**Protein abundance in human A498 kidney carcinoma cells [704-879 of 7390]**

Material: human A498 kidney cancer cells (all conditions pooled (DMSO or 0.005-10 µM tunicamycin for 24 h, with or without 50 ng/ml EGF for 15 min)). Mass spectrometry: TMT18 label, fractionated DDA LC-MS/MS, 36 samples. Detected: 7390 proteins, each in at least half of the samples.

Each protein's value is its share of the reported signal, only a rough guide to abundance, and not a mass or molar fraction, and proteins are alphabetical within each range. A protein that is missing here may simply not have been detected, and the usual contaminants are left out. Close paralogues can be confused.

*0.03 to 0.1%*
{"Gene": "AKAP9", "Accession": "Q99996", "Name": "A-kinase anchor protein 9"}
{"Gene": "AP2A2", "Accession": "O94973", "Name": "AP-2 complex subunit alpha-2"}
{"Gene": "ARHGDIA", "Accession": "P52565", "Name": "Rho GDP-dissociation inhibitor 1"}
{"Gene": "ARPC5", "Accession": "O15511", "Name": "Actin-related protein 2/3 complex subunit 5"}
{"Gene": "ASNS", "Accession": "P08243", "Name": "Asparagine synthetase [glutamine-hydrolyzing]"}
{"Gene": "BLVRA", "Accession": "P53004", "Name": "Biliverdin reductase A"}
{"Gene": "CBX5", "Accession": "P45973", "Name": "Chromobox protein homolog 5"}
{"Gene": "CD109", "Accession": "Q6YHK3", "Name": "CD109 antigen"}
{"Gene": "CRYAB", "Accession": "P02511", "Name": "Alpha-crystallin B chain"}
{"Gene": "CYFIP1", "Accession": "Q7L576", "Name": "Cytoplasmic FMR1-interacting protein 1"}
{"Gene": "EIF3G", "Accession": "O75821", "Name": "Eukaryotic translation initiation factor 3 subunit G"}
{"Gene": "EIF4H", "Accession": "Q15056", "Name": "Eukaryotic translation initiation factor 4H"}
{"Gene": "GATD3", "Accession": "P0DPI2", "Name": "Glutamine amidotransferase-like class 1 domain-containing protein 3, mitochondrial"}
{"Gene": "GBE1", "Accession": "Q04446", "Name": "1,4-alpha-glucan-branching enzyme"}
{"Gene": "GORASP2", "Accession": "Q9H8Y8", "Name": "Golgi reassembly-stacking protein 2"}
{"Gene": "KHDRBS1", "Accession": "Q07666", "Name": "KH domain-containing, RNA-binding, signal transduction-associated protein 1"}
{"Gene": "LUC7L2/FMC1", "Accession": "Q9Y383", "Name": "Putative RNA-binding protein Luc7-like 2"}
{"Gene": "MAT2A", "Accession": "P31153", "Name": "S-adenosylmethionine synthase isoform type-2"}
{"Gene": "MCM2", "Accession": "P49736", "Name": "DNA replication licensing factor MCM2"}
{"Gene": "MIA3", "Accession": "Q5JRA6", "Name": "Transport and Golgi organization protein 1 homolog"}
{"Gene": "MSH2", "Accession": "P43246", "Name": "DNA mismatch repair protein Msh2"}
{"Gene": "NCAPD2", "Accession": "Q15021", "Name": "Condensin complex subunit 1"}
{"Gene": "NCKAP1", "Accession": "Q9Y2A7", "Name": "Nck-associated protein 1"}
{"Gene": "NEXN", "Accession": "Q0ZGT2", "Name": "Nexilin"}
{"Gene": "NOLC1", "Accession": "Q14978", "Name": "Nucleolar and coiled-body phosphoprotein 1"}
{"Gene": "NUP153", "Accession": "P49790", "Name": "Nuclear pore complex protein Nup153"}
{"Gene": "NUP155", "Accession": "O75694", "Name": "Nuclear pore complex protein Nup155"}
{"Gene": "PAK2", "Accession": "Q13177", "Name": "Serine/threonine-protein kinase PAK 2"}
{"Gene": "PSMA6", "Accession": "P60900", "Name": "Proteasome subunit alpha type-6"}
{"Gene": "RPL11", "Accession": "P62913", "Name": "Large ribosomal subunit protein uL5"}
{"Gene": "RPL14", "Accession": "P50914", "Name": "Large ribosomal subunit protein eL14"}
{"Gene": "RPL23", "Accession": "P62829", "Name": "Large ribosomal subunit protein uL14"}
{"Gene": "RPL27", "Accession": "P61353", "Name": "Large ribosomal subunit protein eL27"}
{"Gene": "RPS6", "Accession": "P62753", "Name": "Small ribosomal subunit protein eS6"}
{"Gene": "SEPTIN11", "Accession": "Q9NVA2", "Name": "Septin-11"}
{"Gene": "SH3PXD2B", "Accession": "A1X283", "Name": "SH3 and PX domain-containing protein 2B"}
{"Gene": "SKIC3", "Accession": "Q6PGP7", "Name": "Superkiller complex protein 3"}
{"Gene": "SLC25A3", "Accession": "Q00325", "Name": "Solute carrier family 25 member 3"}
{"Gene": "SPART", "Accession": "Q8N0X7", "Name": "Spartin"}
{"Gene": "STAU1", "Accession": "O95793", "Name": "Double-stranded RNA-binding protein Staufen homolog 1"}
{"Gene": "TPP2", "Accession": "P29144", "Name": "Tripeptidyl-peptidase 2"}
{"Gene": "VPS13C", "Accession": "Q709C8", "Name": "Intermembrane lipid transfer protein VPS13C"}
{"Gene": "WARS1", "Accession": "P23381", "Name": "Tryptophan--tRNA ligase, cytoplasmic"}
{"Gene": "YWHAB", "Accession": "P31946", "Name": "14-3-3 protein beta/alpha"}

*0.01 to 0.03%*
{"Gene name": "ABCF2", "Accession": "Q9UG63", "Name": "ATP-binding cassette sub-family F member 2"}
{"Gene name": "ACBD3", "Accession": "Q9H3P7", "Name": "Golgi resident protein GCP60"}
{"Gene name": "ACSL4", "Accession": "O60488", "Name": "Long-chain-fatty-acid--CoA ligase 4"}
{"Gene name": "AGL", "Accession": "P35573", "Name": "Glycogen debranching enzyme"}
{"Gene name": "AHCYL1", "Accession": "O43865", "Name": "S-adenosylhomocysteine hydrolase-like protein 1"}
{"Gene name": "AHSA1", "Accession": "O95433", "Name": "Activator of 90 kDa heat shock protein ATPase homolog 1"}
{"Gene name": "ANPEP", "Accession": "P15144", "Name": "Aminopeptidase N"}
{"Gene name": "ARPC1B", "Accession": "O15143", "Name": "Actin-related protein 2/3 complex subunit 1B"}
{"Gene name": "ATP2B4", "Accession": "P23634", "Name": "Plasma membrane calcium-transporting ATPase 4"}
{"Gene name": "BAIAP2L1", "Accession": "Q9UHR4", "Name": "BAR/IMD domain-containing adapter protein 2-like 1"}
{"Gene name": "BIN1", "Accession": "O00499", "Name": "Myc box-dependent-interacting protein 1"}
{"Gene name": "BIRC6", "Accession": "Q9NR09", "Name": "Dual E2 ubiquitin-conjugating enzyme/E3 ubiquitin-protein ligase BIRC6"}
{"Gene name": "BZW2", "Accession": "Q9Y6E2", "Name": "eIF5-mimic protein 1"}
{"Gene name": "CAPN1", "Accession": "P07384", "Name": "Calpain-1 catalytic subunit"}
{"Gene name": "CBX3", "Accession": "Q13185", "Name": "Chromobox protein homolog 3"}
{"Gene name": "CHMP4B", "Accession": "Q9H444", "Name": "Charged multivesicular body protein 4b"}
{"Gene name": "CHORDC1", "Accession": "Q9UHD1", "Name": "Cysteine and histidine-rich domain-containing protein 1"}
{"Gene name": "COMT", "Accession": "P21964", "Name": "Catechol O-methyltransferase"}
{"Gene name": "COPS2", "Accession": "P61201", "Name": "COP9 signalosome complex subunit 2"}
{"Gene name": "CRAT", "Accession": "P43155", "Name": "Carnitine O-acetyltransferase"}
{"Gene name": "CYP4F11", "Accession": "Q9HBI6", "Name": "Cytochrome P450 4F11"}
{"Gene name": "DAB2", "Accession": "P98082", "Name": "Disabled homolog 2"}
{"Gene name": "DDX23", "Accession": "Q9BUQ8", "Name": "Probable ATP-dependent RNA helicase DDX23"}
{"Gene name": "DDX6", "Accession": "P26196", "Name": "Probable ATP-dependent RNA helicase DDX6"}
{"Gene name": "DEK", "Accession": "P35659", "Name": "Protein DEK"}
{"Gene name": "DIS3", "Accession": "Q9Y2L1", "Name": "Exosome complex exonuclease RRP44"}
{"Gene name": "DNAJC13", "Accession": "O75165", "Name": "DnaJ homolog subfamily C member 13"}
{"Gene name": "DYNC1LI2", "Accession": "O43237", "Name": "Cytoplasmic dynein 1 light intermediate chain 2"}
{"Gene name": "EDC4", "Accession": "Q6P2E9", "Name": "Enhancer of mRNA-decapping protein 4"}
{"Gene name": "EIF3E", "Accession": "P60228", "Name": "Eukaryotic translation initiation factor 3 subunit E"}
{"Gene name": "EIF3H", "Accession": "O15372", "Name": "Eukaryotic translation initiation factor 3 subunit H"}
{"Gene name": "EIF3M", "Accession": "Q7L2H7", "Name": "Eukaryotic translation initiation factor 3 subunit M"}
{"Gene name": "ERC1", "Accession": "Q8IUD2", "Name": "ELKS/Rab6-interacting/CAST family member 1"}
{"Gene name": "ERP29", "Accession": "P30040", "Name": "Endoplasmic reticulum resident protein 29"}
{"Gene name": "ESYT2", "Accession": "A0FGR8", "Name": "Extended synaptotagmin-2"}
{"Gene name": "EXOSC10", "Accession": "Q01780", "Name": "Exosome complex component 10"}
{"Gene name": "FABP5", "Accession": "Q01469", "Name": "Fatty acid-binding protein 5"}
{"Gene name": "FBL", "Accession": "P22087", "Name": "rRNA 2'-O-methyltransferase fibrillarin"}
{"Gene name": "FERMT2", "Accession": "Q96AC1", "Name": "Fermitin family homolog 2"}
{"Gene name": "FKBP9", "Accession": "O95302", "Name": "Peptidyl-prolyl cis-trans isomerase FKBP9"}
{"Gene name": "GLOD4", "Accession": "Q9HC38", "Name": "Glyoxalase domain-containing protein 4"}
{"Gene name": "GLRX3", "Accession": "O76003", "Name": "Glutaredoxin-3"}
{"Gene name": "GNAS", "Accession": "P63092", "Name": "Guanine nucleotide-binding protein G(s) subunit alpha isoforms short"}
{"Gene name": "GNB2", "Accession": "P62879", "Name": "Guanine nucleotide-binding protein G(I)/G(S)/G(T) subunit beta-2"}
{"Gene name": "GOLGA4", "Accession": "Q13439", "Name": "Golgin subfamily A member 4"}
{"Gene name": "GOT2", "Accession": "P00505", "Name": "Aspartate aminotransferase, mitochondrial"}
{"Gene name": "GTF3C1", "Accession": "Q12789", "Name": "General transcription factor 3C polypeptide 1"}
{"Gene name": "H3C15/H3-4/H3C1", "Accession": "Q71DI3", "Name": "Histone H3.2"}
{"Gene name": "HEATR1", "Accession": "Q9H583", "Name": "HEAT repeat-containing protein 1"}
{"Gene name": "HECTD1", "Accession": "Q9ULT8", "Name": "E3 ubiquitin-protein ligase HECTD1"}
{"Gene name": "HSDL2", "Accession": "Q6YN16", "Name": "Hydroxysteroid dehydrogenase-like protein 2"}
{"Gene name": "KLC1", "Accession": "Q07866", "Name": "Kinesin light chain 1"}
{"Gene name": "LACTB2", "Accession": "Q53H82", "Name": "Endoribonuclease LACTB2"}
{"Gene name": "LAMB1", "Accession": "P07942", "Name": "Laminin subunit beta-1"}
{"Gene name": "LAMB2", "Accession": "P55268", "Name": "Laminin subunit beta-2"}
{"Gene name": "LAMC1", "Accession": "P11047", "Name": "Laminin subunit gamma-1"}
{"Gene name": "LPP", "Accession": "Q93052", "Name": "Lipoma-preferred partner"}
{"Gene name": "MACROH2A1", "Accession": "O75367", "Name": "Core histone macro-H2A.1"}
{"Gene name": "MARS1", "Accession": "P56192", "Name": "Methionine--tRNA ligase, cytoplasmic"}
{"Gene name": "MGST1", "Accession": "P10620", "Name": "Microsomal glutathione S-transferase 1"}
{"Gene name": "MICAL3", "Accession": "Q7RTP6", "Name": "[F-actin]-monooxygenase MICAL3"}
{"Gene name": "MYO18A", "Accession": "Q92614", "Name": "Unconventional myosin-XVIIIa"}
{"Gene name": "NARS1", "Accession": "O43776", "Name": "Asparagine--tRNA ligase, cytoplasmic"}
{"Gene name": "NCOR2", "Accession": "Q9Y618", "Name": "Nuclear receptor corepressor 2"}
{"Gene name": "NMT1", "Accession": "P30419", "Name": "Glycylpeptide N-tetradecanoyltransferase 1"}
{"Gene name": "NOMO2", "Accession": "Q5JPE7", "Name": "BOS complex subunit NOMO2"}
{"Gene name": "NUP133", "Accession": "Q8WUM0", "Name": "Nuclear pore complex protein Nup133"}
{"Gene name": "OPA1", "Accession": "O60313", "Name": "Dynamin-like GTPase OPA1, mitochondrial"}
{"Gene name": "OSBP", "Accession": "P22059", "Name": "Oxysterol-binding protein 1"}
{"Gene name": "PABPC4", "Accession": "Q13310", "Name": "Polyadenylate-binding protein 4"}
{"Gene name": "PALM2AKAP2", "Accession": "Q9Y2D5", "Name": "PALM2-AKAP2 fusion protein"}
{"Gene name": "PCBP2", "Accession": "Q15366", "Name": "Poly(rC)-binding protein 2"}
{"Gene name": "PCMT1", "Accession": "P22061", "Name": "Protein-L-isoaspartate(D-aspartate) O-methyltransferase"}
{"Gene name": "PDXK", "Accession": "O00764", "Name": "Pyridoxal kinase"}
{"Gene name": "PGM3", "Accession": "O95394", "Name": "Phosphoacetylglucosamine mutase"}
{"Gene name": "PKP3", "Accession": "Q9Y446", "Name": "Plakophilin-3"}
{"Gene name": "POLR2A", "Accession": "P24928", "Name": "DNA-directed RNA polymerase II subunit RPB1"}
{"Gene name": "POLR2B", "Accession": "P30876", "Name": "DNA-directed RNA polymerase II subunit RPB2"}
{"Gene name": "PON2", "Accession": "Q15165", "Name": "Serum paraoxonase/arylesterase 2"}
{"Gene name": "PPA2", "Accession": "Q9H2U2", "Name": "Inorganic pyrophosphatase 2, mitochondrial"}
{"Gene name": "PPP1CB", "Accession": "P62140", "Name": "Serine/threonine-protein phosphatase PP1-beta catalytic subunit"}
{"Gene name": "PREP", "Accession": "P48147", "Name": "Prolyl endopeptidase"}
{"Gene name": "PRMT1", "Accession": "Q99873", "Name": "Protein arginine N-methyltransferase 1"}
{"Gene name": "PRPF19", "Accession": "Q9UMS4", "Name": "Pre-mRNA-processing factor 19"}
{"Gene name": "PRPF40A", "Accession": "O75400", "Name": "Pre-mRNA-processing factor 40 homolog A"}
{"Gene name": "PSIP1", "Accession": "O75475", "Name": "PC4 and SFRS1-interacting protein"}
{"Gene name": "PSMA4", "Accession": "P25789", "Name": "Proteasome subunit alpha type-4"}
{"Gene name": "PSMA7", "Accession": "O14818", "Name": "Proteasome subunit alpha type-7"}
{"Gene name": "PSMD13", "Accession": "Q9UNM6", "Name": "26S proteasome non-ATPase regulatory subunit 13"}
{"Gene name": "PSMD6", "Accession": "Q15008", "Name": "26S proteasome non-ATPase regulatory subunit 6"}
{"Gene name": "PXN", "Accession": "P49023", "Name": "Paxillin"}
{"Gene name": "RAB2A", "Accession": "P61019", "Name": "Ras-related protein Rab-2A"}
{"Gene name": "RAB7A", "Accession": "P51149", "Name": "Ras-related protein Rab-7a"}
{"Gene name": "RAD23B", "Accession": "P54727", "Name": "UV excision repair protein RAD23 homolog B"}
{"Gene name": "RALY", "Accession": "Q9UKM9", "Name": "RNA-binding protein Raly"}
{"Gene name": "RANBP1", "Accession": "P43487", "Name": "Ran-specific GTPase-activating protein"}
{"Gene name": "RBM25", "Accession": "P49756", "Name": "RNA-binding protein 25"}
{"Gene name": "ROCK2", "Accession": "O75116", "Name": "Rho-associated protein kinase 2"}
{"Gene name": "RPL18", "Accession": "Q07020", "Name": "Large ribosomal subunit protein eL18"}
{"Gene name": "RPL18A", "Accession": "Q02543", "Name": "Large ribosomal subunit protein eL20"}
{"Gene name": "RPL9", "Accession": "P32969", "Name": "Large ribosomal subunit protein uL6"}
{"Gene name": "RPS5", "Accession": "P46782", "Name": "Small ribosomal subunit protein uS7"}
{"Gene name": "RUFY1", "Accession": "Q96T51", "Name": "RUN and FYVE domain-containing protein 1"}
{"Gene name": "RUVBL2", "Accession": "Q9Y230", "Name": "RuvB-like 2"}
{"Gene name": "SAE1", "Accession": "Q9UBE0", "Name": "SUMO-activating enzyme subunit 1"}
{"Gene name": "SART3", "Accession": "Q15020", "Name": "Spliceosome associated factor 3, U4/U6 recycling protein"}
{"Gene name": "SBDS", "Accession": "Q9Y3A5", "Name": "Ribosome maturation protein SBDS"}
{"Gene name": "SEC22B", "Accession": "O75396", "Name": "Vesicle-trafficking protein SEC22b"}
{"Gene name": "SEC24C", "Accession": "P53992", "Name": "Protein transport protein Sec24C"}
{"Gene name": "SEC24D", "Accession": "O94855", "Name": "Protein transport protein Sec24D"}
{"Gene name": "SH3GL1", "Accession": "Q99961", "Name": "Endophilin-A2"}
{"Gene name": "SHMT1", "Accession": "P34896", "Name": "Serine hydroxymethyltransferase, cytosolic"}
{"Gene name": "SKP1", "Accession": "P63208", "Name": "S-phase kinase-associated protein 1"}
{"Gene name": "SLC25A24", "Accession": "Q6NUK1", "Name": "Mitochondrial adenyl nucleotide antiporter SLC25A24"}
{"Gene name": "SLC25A5", "Accession": "P05141", "Name": "ADP/ATP translocase 2"}
{"Gene name": "SLTM", "Accession": "Q9NWH9", "Name": "SAFB-like transcription modulator"}
{"Gene name": "SON", "Accession": "P18583", "Name": "Protein SON"}
{"Gene name": "SSRP1", "Accession": "Q08945", "Name": "FACT complex subunit SSRP1"}
{"Gene name": "STAT3", "Accession": "P40763", "Name": "Signal transducer and activator of transcription 3"}
{"Gene name": "STXBP2", "Accession": "Q15833", "Name": "Syntaxin-binding protein 2"}
{"Gene name": "SYNE1", "Accession": "Q8NF91", "Name": "Nesprin-1"}
{"Gene name": "SYNM", "Accession": "O15061", "Name": "Synemin"}
{"Gene name": "TBL1XR1", "Accession": "Q9BZK7", "Name": "F-box-like/WD repeat-containing protein TBL1XR1"}
{"Gene name": "TBL2", "Accession": "Q9Y4P3", "Name": "Transducin beta-like protein 2"}
{"Gene name": "TCEA1", "Accession": "P23193", "Name": "Transcription elongation factor A protein 1"}
{"Gene name": "TMSB10", "Accession": "P63313", "Name": "Thymosin beta-10"}
{"Gene name": "TOP2A", "Accession": "P11388", "Name": "DNA topoisomerase 2-alpha"}
{"Gene name": "TUBA4A", "Accession": "P68366", "Name": "Tubulin alpha-4A chain"}
{"Gene name": "UBE2O", "Accession": "Q9C0C9", "Name": "(E3-independent) E2 ubiquitin-conjugating enzyme"}
{"Gene name": "UCHL1", "Accession": "P09936", "Name": "Ubiquitin carboxyl-terminal hydrolase isozyme L1"}
{"Gene name": "UFL1", "Accession": "O94874", "Name": "E3 UFM1-protein ligase 1"}
{"Gene name": "UTP20", "Accession": "O75691", "Name": "Small subunit processome component 20 homolog"}